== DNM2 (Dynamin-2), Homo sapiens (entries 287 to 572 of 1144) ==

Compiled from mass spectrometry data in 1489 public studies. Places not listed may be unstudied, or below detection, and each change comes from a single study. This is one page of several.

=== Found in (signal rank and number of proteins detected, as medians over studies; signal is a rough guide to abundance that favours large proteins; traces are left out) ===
H441 cells [no. 870 of 7600 (3 studies, 820 to 2000)]
embryoid bodies [no. 850 of 7200 (1 study)]
A549 cells (Homo sapiens with Simian adenovirus Y25 with Severe acute respiratory syndrome coronavirus 2) [no. 800 of 6400 (1 study)]
PLB-985 cells [no. 770 of 5900 (1 study)]
N/TERT keratinocytes [no. 690 of 4700 (1 study)]
OCI cells [no. 540 of 2900 (1 study)]
iPSC-derived cortical neurons [no. 750 of 5500 (2 studies, 660 to 830)]
HaCaT cells (Homo sapiens with Human alphaherpesvirus 1) [no. 780 of 5800 (1 study)]
bladder cancer cell lines [no. 720 of 4900 (1 study)]
ovarian tumor [no. 880 of 7300 (3 studies, 580 to 1300)]
gastric cancer cell lines [no. 890 of 7500 (1 study)]
proximal tubular epithelial cells [no. 820 of 6400 (1 study)]
HLE-B3 cells [no. 700 of 4600 (1 study)]
OCI-AML2 cells [no. 800 of 6100 (1 study)]
gastric tumor tissue [no. 400 of 1500 (1 study)]
vertebra bone marrow [no. 770 of 5400 (1 study)]
PC-3 and PC-3M cells [no. 530 of 2600 (1 study)]
trophectoderm stem cells [no. 570 of 3000 (1 study)]
neuroblastoma cells [no. 540 of 2700 (2 studies, 420 to 660)]
RKO cells [no. 780 of 5600 (8 studies, middle half 680 to 870)]
A2780 cells [no. 890 of 7300 (3 studies, 740 to 1100)]
THP-1 cells [no. 700 of 4400 (20 studies, middle half 510 to 1100)]
HEK293 Flp-In cells [no. 970 of 8400 (1 study)]
HFFF-TERT fibroblasts [no. 870 of 6900 (2 studies, 720 to 1000)]
endometrium [no. 670 of 4000 (1 study)]
THP-1 macrophages [no. 730 of 4800 (9 studies, middle half 600 to 1000)]
monocyte-derived dendritic cells [no. 490 of 2100 (1 study)]
K562 cells [no. 820 of 5900 (24 studies, middle half 600 to 1200)]
pelvis bone marrow [no. 790 of 5500 (1 study)]
skin [no. 630 of 3400 (11 studies, middle half 450 to 840)]
AGS cells [no. 780 of 5300 (3 studies, 740 to 790)]
heart left ventricle [no. 790 of 5500 (3 studies, 750 to 1100)]
ABC-1 cells [no. 620 of 3300 (1 study)]
ocular surface [no. 430 of 1600 (1 study)]
HUVEC [no. 840 of 6000 (7 studies, 400 to 1200)]
mature monocyte-derived dendritic cells (Homo sapiens with human herpesvirus 1) [no. 660 of 3800 (1 study)]
MCF-7 cells [no. 700 of 4200 (36 studies, middle half 550 to 940)]
RD cells [no. 950 of 7700 (2 studies, 860 to 1000)]
Caco-2 cells (Homo sapiens with Severe acute respiratory syndrome coronavirus 2) [no. 770 of 5100 (4 studies, 310 to 1600)]
HL-60 cells [no. 670 of 3800 (5 studies, 500 to 910)]
adipose tissue mast cells [no. 590 of 3000 (1 study)]
iPSC-derived neurons [no. 890 of 6600 (5 studies, 180 to 1600)]
thyroid gland [no. 690 of 4000 (3 studies, 340 to 910)]
786-O cells [no. 480 of 1900 (2 studies, 370 to 580)]
HFFF-TERT fibroblasts (Homo sapiens with Vaccinia virus) [no. 910 of 6900 (2 studies, 760 to 1100)]
dentate gyrus [no. 770 of 4900 (1 study)]
HT-29 cells [no. 930 of 7100 (6 studies, 450 to 1500)]
ReN-derived astrocytes [no. 530 of 2300 (1 study)]
NUGC cells [no. 520 of 2200 (1 study)]
valve interstitial cells [no. 960 of 7600 (1 study)]
OV81.2 cells [no. 940 of 7200 (1 study)]
myoblasts [no. 570 of 2700 (2 studies, 510 to 630)]
SK-MEL-239 cells [no. 760 of 4700 (1 study)]
skin mast cells [no. 600 of 2900 (1 study)]
MM.1S cells [no. 820 of 5400 (7 studies, 300 to 1100)]
patient-derived tumoroids [no. 910 of 6600 (1 study)]
SD-1 cells [no. 850 of 5700 (1 study)]
GAMG cells [no. 940 of 7000 (2 studies, 800 to 1100)]
paraganglioma [no. 660 of 3500 (1 study)]
LUHMES cells [no. 770 of 4700 (2 studies, 680 to 870)]
C-28/I2 cells [no. 690 of 3800 (1 study)]
gastric tumor stroma [no. 440 of 1500 (1 study)]
VL-17A cells [no. 880 of 6100 (1 study)]
gingival fibroblasts (Homo sapiens with Human alphaherpesvirus 1) [no. 810 of 5200 (1 study)]
HaCaT cells [no. 790 of 4900 (6 studies, 620 to 1000)]
Huh1 cells [no. 860 of 5900 (2 studies, 430 to 1300)]
stratum corneum [no. 670 of 3500 (1 study)]
left atrium [no. 820 of 5300 (1 study)]
AC16 cells [no. 910 of 6500 (2 studies, 720 to 1100)]
SW480 cells [no. 930 of 6700 (8 studies, middle half 750 to 1200)]
nasal epithelium ALI culture (Homo sapiens with Severe acute respiratory syndrome coronavirus 2) [no. 750 of 4300 (1 study)]
cerebral cortex [no. 840 of 5500 (5 studies, 570 to 1600)]
nasal epithelium ALI culture [no. 750 of 4300 (1 study)]
ECRF24 cells [no. 660 of 3300 (1 study)]
melanoma [no. 980 of 7300 (3 studies, 590 to 1500)]
medulloblastoma [no. 1000 of 7700 (2 studies, 810 to 1200)]
HFE cells [no. 470 of 1700 (1 study)]
testis [no. 710 of 3900 (2 studies, 640 to 790)]
NCI-H1568 cells [no. 970 of 7200 (1 study)]
uterine fluid [no. 560 of 2400 (1 study)]
chronic lymphocytic leukemia cells [no. 710 of 3800 (3 studies, 360 to 790)]
Flp-In 293 cells [no. 1000 of 7700 (1 study)]
monocyte-derived macrophages [no. 720 of 3900 (10 studies, middle half 440 to 960)]
MO3.13 cells [no. 510 of 2000 (3 studies, 430 to 710)]
H9 embryonic stem cells [no. 780 of 4600 (1 study)]
bronchial epithelial cells [no. 700 of 3600 (2 studies, 500 to 890)]
dental pulp stem cells [no. 760 of 4400 (1 study)]
DKFZ-BT66 cells [no. 880 of 5700 (1 study)]
ES-2 cells [no. 810 of 4800 (1 study)]
adipocytes [no. 710 of 3700 (2 studies, 550 to 870)]
anterior lens capsule [no. 860 of 5500 (1 study)]
cortical organoids [no. 820 of 4900 (4 studies, 440 to 1100)]
sonicate fluid [no. 610 of 2700 (1 study)]
glioblastoma stem cells [no. 690 of 3400 (1 study)]
bone marrow mesenchymal stem cells [no. 870 of 5500 (2 studies, 740 to 1000)]
saliva (microbial community with Homo sapiens) [no. 440 of 1400 (1 study)]
monocyte-derived mature dendritic cells [no. 730 of 3900 (1 study)]
monocyte-derived mature dendritic cells (Homo sapiens with Human alphaherpesvirus 1) [no. 740 of 3900 (1 study)]
ileum [no. 700 of 3500 (1 study)]
HCT116 cells [no. 870 of 5400 (30 studies, middle half 780 to 1100)]
white matter [no. 530 of 2000 (6 studies, 140 to 1500)]
Jurkat cells [no. 840 of 5000 (18 studies, middle half 760 to 1200)]
left ventricle [no. 850 of 5000 (5 studies, 710 to 1500)]
cultured adipocytes [no. 930 of 6000 (1 study)]
SK-N-SH cells (Homo sapiens with Severe acute respiratory syndrome coronavirus 2) [no. 820 of 4600 (1 study)]
naive B cells [no. 690 of 3300 (2 studies, 570 to 810)]
pancreatic tumor stroma [no. 530 of 1900 (1 study)]
podocytes [no. 620 of 2700 (2 studies, 440 to 810)]
embryonic stem cells [no. 1000 of 7100 (6 studies, 370 to 1800)]
skin-derived mast cells [no. 780 of 4100 (1 study)]
peripheral blood leukocytes [no. 770 of 4100 (1 study)]
SW620 cells [no. 860 of 5000 (6 studies, 430 to 1000)]
LX-2 cells [no. 1000 of 7300 (2 studies, 800 to 1300)]
hepatic stellate cells [no. 970 of 6400 (1 study)]
myospheres [no. 610 of 2500 (1 study)]
skin fibroblasts [no. 750 of 3800 (9 studies, middle half 690 to 1100)]
A431/CCKBR cells [no. 730 of 3500 (1 study)]
mesangial cells [no. 1000 of 6800 (1 study)]
SGBS preadipocytes [no. 630 of 2600 (1 study)]
SUM159PT cells [no. 920 of 5600 (5 studies, 310 to 1400)]
umbilical cord blood [no. 580 of 2200 (1 study)]
SUIT-2.028 cells [no. 510 of 1700 (1 study)]
pluripotent stem cell-derived neurons [no. 790 of 4100 (1 study)]
AMO-1 cells [no. 900 of 5300 (1 study)]
HPAC cells [no. 810 of 4300 (2 studies, 580 to 1000)]
NB4 cells [no. 870 of 4900 (2 studies, 640 to 1100)]
C1R cells [no. 590 of 2200 (1 study)]
rectal cancer [no. 790 of 4000 (1 study)]
induced pluripotent stem cells [no. 1100 of 7200 (19 studies, middle half 840 to 1500)]
liver spheroids [no. 760 of 3700 (2 studies, 740 to 790)]
head and neck squamous cell carcinoma tumor [no. 1200 of 9200 (1 study)]
mitral valve [no. 680 of 3000 (1 study)]
HEK293 cells [no. 930 of 5400 (49 studies, middle half 690 to 1100)]
LPS141 cells [no. 1100 of 8200 (1 study)]
neural stem cells [no. 1200 of 8400 (2 studies, 840 to 1500)]
MOLM-13 cells [no. 880 of 4800 (4 studies, 450 to 970)]
SH-SY5Y cells [no. 1100 of 7100 (16 studies, middle half 800 to 1400)]
midbrain organoids [no. 840 of 4400 (2 studies, 300 to 1400)]
skull bone marrow [no. 840 of 4300 (1 study)]
RERF-LC-KJ cells [no. 730 of 3300 (1 study)]
HEK293T cells [no. 900 of 4900 (47 studies, middle half 720 to 1300)]
epithelium overlying fibroblastic foci [no. 640 of 2500 (1 study)]
skeletal muscle myotubes [no. 750 of 3400 (2 studies, 370 to 1100)]
U251 cells [no. 940 of 5400 (3 studies, 760 to 1200)]
iris [no. 670 of 2800 (1 study)]
SIG-M5 cells [no. 980 of 5800 (1 study)]
liver microtissues [no. 460 of 1300 (1 study)]
breast tumor [no. 780 of 3700 (8 studies, middle half 650 to 790)]
HFF-1 cells [no. 880 of 4700 (4 studies, 660 to 1400)]
iPSC-derived endothelial cells [no. 1100 of 6700 (1 study)]
iPSC-derived astrocytes [no. 1100 of 6800 (4 studies, 550 to 1800)]
DKFZ-BT40 cells [no. 970 of 5600 (1 study)]
glioma stem cells [no. 1100 of 7000 (3 studies, 660 to 4300)]
endothelial colony forming cells [no. 1200 of 8300 (1 study)]
exocrine pancreas parenchyma [no. 640 of 2500 (1 study)]
BT-20 cells [no. 1000 of 6000 (2 studies, 970 to 1000)]
jejunal mucosa [no. 1000 of 6400 (1 study)]
hESC-derived organoids [no. 1100 of 7200 (1 study)]
urothelial cells (Homo sapiens with BK polyomavirus) [no. 1100 of 7500 (1 study)]
Tig120 fibroblasts [no. 770 of 3500 (1 study)]
epidermal keratinocytes [no. 660 of 2600 (2 studies, 560 to 770)]
coronary artery smooth muscle cells [no. 790 of 3600 (2 studies, 740 to 840)]
PNT1A cells [no. 960 of 5300 (1 study)]
CCRF-CEM cells [no. 790 of 3600 (1 study)]
aortic endothelial cells [no. 1000 of 6100 (2 studies, 680 to 1400)]
alveolar type 2 epithelial cells [no. 670 of 2600 (1 study)]
oral squamous cell carcinoma [no. 890 of 4600 (1 study)]
hepatic progenitor cells [no. 770 of 3400 (1 study)]
DLD-1 cells [no. 860 of 4200 (8 studies, middle half 650 to 1000)]
monocytes [no. 710 of 2800 (3 studies, 620 to 750)]
451Lu cells [no. 840 of 4000 (1 study)]
EGI-1 cells [no. 1000 of 5800 (1 study)]
LNCaP AI cells [no. 1100 of 6700 (1 study)]
LNCaP-abl cells [no. 580 of 1900 (1 study)]
LGG275 astrocytoma cells [no. 970 of 5300 (1 study)]
CD8+ T cells [no. 680 of 2600 (3 studies, 460 to 700)]
macrophages [no. 800 of 3600 (2 studies, 470 to 1100)]
pericytes (Homo sapiens with Human immunodeficiency virus 1 with Severe acute respiratory syndrome coronavirus 2) [no. 1100 of 6500 (1 study)]
meninges [no. 700 of 2800 (2 studies, 570 to 840)]
mature monocyte-derived dendritic cells [no. 830 of 3800 (1 study)]
OMM2.3 cells [no. 770 of 3300 (1 study)]
KARPAS-45 cells [no. 780 of 3400 (1 study)]
jejunal enterocytes [no. 1100 of 6200 (1 study)]
coronary artery endothelial cells [no. 750 of 3100 (3 studies, 510 to 1100)]
cardiac endothelial cells [no. 1200 of 8400 (1 study)]
HD-MB03 cells [no. 890 of 4300 (2 studies, 320 to 1500)]
urothelial cells [no. 1200 of 7500 (1 study)]
OCI-AML3 cells [no. 960 of 5100 (2 studies, 580 to 1300)]
THP-1 macrophages (Homo sapiens with Vaccinia virus) [no. 1200 of 7200 (1 study)]
RPE1 cells [no. 750 of 3000 (5 studies, 660 to 940)]
MNT-1 cells [no. 1000 of 5800 (2 studies, 700 to 1400)]
pancreatic islets [no. 930 of 4700 (3 studies, 430 to 1000)]
astrocytes (Homo sapiens with Severe acute respiratory syndrome coronavirus 2) [no. 1000 of 5600 (1 study)]
Huh7 cells [no. 1100 of 7000 (12 studies, middle half 1000 to 1700)]
P12-ICHIKAWA cells [no. 790 of 3300 (1 study)]
hTERT RPE-1 cells [no. 1200 of 7100 (3 studies, 840 to 1400)]
hepatocyte-like cells [no. 780 of 3300 (1 study)]
lung endothelial cells [no. 1300 of 8500 (1 study)]
PEER cells [no. 800 of 3400 (1 study)]
A549 cells (Homo sapiens with Influenza A virus) [no. 1200 of 7100 (4 studies, 600 to 2200)]
kidney endothelial cells [no. 1300 of 8500 (1 study)]
thrombus [no. 580 of 1800 (2 studies, 530 to 630)]
HFF cells infected with parasites (Toxoplasma gondii with Homo sapiens) [no. 880 of 4000 (1 study)]
H4 cells [no. 990 of 5100 (1 study)]
22Rv1 cells [no. 980 of 5100 (9 studies, middle half 840 to 1100)]
left atrial appendage [no. 650 of 2200 (1 study)]
B cells [no. 740 of 2900 (3 studies, 580 to 800)]
blood outgrowth endothelial cells [no. 1300 of 8300 (1 study)]
WPMY-1 cells [no. 770 of 3100 (1 study)]
LS174T cells [no. 960 of 4700 (2 studies, 800 to 1100)]
pancreas [no. 940 of 4500 (5 studies, 440 to 1200)]
meibomian gland carcinoma cells [no. 860 of 3800 (1 study)]
Expi293F cells [no. 820 of 3400 (1 study)]
AC16 cells (Homo sapiens with Severe acute respiratory syndrome coronavirus 2) [no. 930 of 4400 (1 study)]
olfactory bulb [no. 780 of 3000 (2 studies, 490 to 1100)]
HAP1 cells [no. 1200 of 7100 (8 studies, middle half 960 to 1400)]
Caco-2 cells [no. 990 of 4900 (6 studies, 530 to 1900)]
granulosa cells [no. 900 of 4000 (4 studies, 830 to 1000)]
MDA-MB-415 cells [no. 900 of 4000 (1 study)]
umbilical vein endothelial cells [no. 910 of 4100 (6 studies, 640 to 1300)]
A549 cells [no. 1100 of 6200 (30 studies, middle half 650 to 1300)]
T-REx-293 cells [no. 1200 of 7100 (2 studies, 570 to 1800)]
brain endothelial cells [no. 1300 of 8500 (1 study)]
sputum [no. 670 of 2200 (2 studies, 530 to 810)]
epidermis of skin equivalent [no. 860 of 3700 (1 study)]
A549 cells (Homo sapiens with Human adenovirus C serotype 5) [no. 1100 of 5600 (1 study)]
Calu-3 cells (Homo sapiens with Severe acute respiratory syndrome coronavirus 2) [no. 1200 of 7400 (4 studies, 440 to 1900)]
MelJuSo cells [no. 1000 of 5000 (2 studies, 660 to 1400)]
liver endothelial cells [no. 1300 of 8400 (1 study)]
CD34+ bone marrow cells [no. 920 of 4100 (1 study)]
mesenchymal stem cells [no. 990 of 4800 (4 studies, 790 to 1200)]
pericytes (Homo sapiens with Severe acute respiratory syndrome coronavirus 2) [no. 1200 of 6500 (1 study)]
HFFF-TERT fibroblasts (Homo sapiens with Human betaherpesvirus 5) [no. 1200 of 7000 (2 studies, 1200 to 1300)]
fibroblasts [no. 1100 of 5700 (6 studies, 720 to 1600)]
urinary bladder [no. 800 of 3100 (2 studies, 650 to 950)]
SCC61 cells [no. 830 of 3300 (1 study)]
MKN cells [no. 680 of 2200 (1 study)]
MOLT-16 cells [no. 840 of 3400 (1 study)]
infected red blood cells (Plasmodium falciparum with Homo sapiens) [no. 630 of 1900 (1 study)]
SUP-T1 cells [no. 750 of 2700 (2 studies, 600 to 910)]
T cells [no. 890 of 3700 (7 studies, 290 to 1200)]
PSN1 cells [no. 1400 of 8900 (1 study)]
leukemic stem/progenitor cells [no. 1300 of 7800 (1 study)]
Caki-1 cells [no. 770 of 2800 (2 studies, 720 to 820)]
SW48 cells [no. 850 of 3400 (1 study)]
2102Ep cells [no. 830 of 3200 (1 study)]
MD55A3 cells [no. 1300 of 7700 (1 study)]
HSB-2 cells [no. 850 of 3300 (1 study)]
A549-ACE2 cells (Homo sapiens with Severe acute respiratory syndrome coronavirus 2) [no. 1100 of 5700 (3 studies, 740 to 1600)]
astrocytes (Homo sapiens with Human immunodeficiency virus 1 with Severe acute respiratory syndrome coronavirus 2) [no. 1100 of 5600 (1 study)]
NCI-H23 cells [no. 1100 of 5400 (2 studies, 880 to 1300)]
T47D cells [no. 970 of 4300 (8 studies, middle half 430 to 1400)]
differentiated neurons [no. 840 of 3200 (1 study)]
exocrine pancreas [no. 1100 of 5800 (2 studies, 900 to 1400)]
subcutaneous adipose tissue [no. 930 of 3900 (3 studies, 820 to 1500)]
A375R cells [no. 1100 of 5600 (1 study)]
NCI-H2030 cells [no. 1200 of 6500 (2 studies, 1100 to 1300)]
epidermis [no. 710 of 2300 (3 studies, 460 to 1400)]
BEAS-2B cells [no. 1100 of 5100 (2 studies, 670 to 1500)]
brainstem organoids [no. 820 of 3000 (1 study)]
NT2 cells [no. 1200 of 6100 (2 studies, 1000 to 1300)]
HCA2 fibroblasts [no. 670 of 2000 (1 study)]
type 2 skeletal muscle fibers [no. 660 of 1900 (1 study)]
RPMI-8226 cells [no. 1200 of 6200 (2 studies, 1000 to 1400)]
HBEC3-KT cells [no. 1000 of 4600 (1 study)]
brainstem [no. 960 of 4000 (1 study)]
A549-ACE2 cells [no. 1100 of 5700 (3 studies, 720 to 1600)]
AML cells [no. 1200 of 5800 (4 studies, 350 to 2100)]
A549 cells (Homo sapiens with Influenza B virus) [no. 1100 of 5300 (1 study)]
MCF10A cells [no. 1000 of 4500 (10 studies, middle half 770 to 1100)]
glioblastoma cells [no. 910 of 3600 (7 studies, 610 to 1800)]
SK-MEL-2 cells [no. 1400 of 8000 (1 study)]
vertebra [no. 1200 of 5700 (1 study)]
H4 neuroglioma cells [no. 900 of 3500 (1 study)]
HEK293A cells [no. 1000 of 4400 (1 study)]
alveoli [no. 570 of 1400 (1 study)]
cholangiocytes [no. 1300 of 7500 (1 study)]
esophagus [no. 800 of 2800 (6 studies, 400 to 1300)]
bone marrow stromal stem cells [no. 930 of 3700 (1 study)]
colon submucosa/wall [no. 840 of 3000 (1 study)]
fibroblastic foci [no. 680 of 2000 (2 studies, 570 to 800)]
gingival crevicular fluid (Homo sapiens with microbial community) [no. 760 of 2500 (1 study)]
QBI-293 cells [no. 1300 of 7000 (1 study)]
ileal surface epithelium [no. 500 of 1100 (1 study)]
SeAx cells [no. 910 of 3500 (1 study)]
bone marrow plasma cells [no. 970 of 3900 (1 study)]